# Metabolite changes in human HT1080 cells after cystine deprivation

Human HT1080 fibrosarcoma cells were kept for 10 hours in medium lacking cystine and compared with cells in complete medium; methionine was present in both. Cystine is the main source of cellular cysteine. Cysteine in turn limits the synthesis of glutathione, which protects membranes from the lipid peroxidation that drives ferroptosis.

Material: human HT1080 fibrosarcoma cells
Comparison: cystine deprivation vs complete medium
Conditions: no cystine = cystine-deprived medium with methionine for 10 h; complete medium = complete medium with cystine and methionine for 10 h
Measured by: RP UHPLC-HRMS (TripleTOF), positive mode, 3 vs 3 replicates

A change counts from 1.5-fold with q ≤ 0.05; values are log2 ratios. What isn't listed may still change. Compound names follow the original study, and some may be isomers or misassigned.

Of 105 compounds compared, 9 were higher and 5 lower in “no cystine” than in “complete medium”.

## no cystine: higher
Leucyl-Aspartate: +4.2, 3/3 agree; gamma-Glutamylleucine: +4.0, 3/3 agree; gamma-Glutamylisoleucine: +3.1, 3/3 agree; Glutamine: +1.6, 3/3 agree; 1-Methyladenosine: +1.1, 3/3 agree; Alanine: +0.8, 3/3 agree; 4-Hydroxyproline: +0.7, 3/3 agree; Ornithine: +0.6, 3/3 agree; Methionine: +0.6, 3/3 agree.

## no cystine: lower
Glutathione: -4.4, 3/3 agree; Cysteine: -4.3, 3/3 agree; CAR 3:0: -1.0, 3/3 agree; Taurine: -0.8, 3/3 agree; N2,N2-Dimethylguanosine: -0.7, 3/3 agree.

Cysteine and glutathione drop roughly twentyfold. Gamma-glutamylleucine and gamma-glutamylisoleucine rise many-fold, in keeping with glutamate-cysteine ligase joining other amino acids to glutamate when cysteine is scarce. Taurine, which is made from cysteine, also falls.